# BT_1691, Fructose-bisphosphate aldolase, Bacteroides thetaiotaomicron

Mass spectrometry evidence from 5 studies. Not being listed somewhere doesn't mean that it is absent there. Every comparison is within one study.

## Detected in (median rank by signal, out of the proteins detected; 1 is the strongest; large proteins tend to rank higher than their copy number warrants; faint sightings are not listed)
  cultured cells  #12 of 1900 (4 studies, 4 to 19)
  cultured cells (Bacteroides thetaiotaomicron with Agathobacter rectalis)  #14 of 2000 (1 study)

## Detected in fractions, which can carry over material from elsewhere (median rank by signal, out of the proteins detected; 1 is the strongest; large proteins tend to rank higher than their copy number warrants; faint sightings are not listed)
  cultured cells, membranes  #260 of 3200 (1 study)

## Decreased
  whole cells of Bacteroides thetaiotaomicron VPI-5482; rokA (glucokinase) deletion vs wild type: 1.6× (n=5)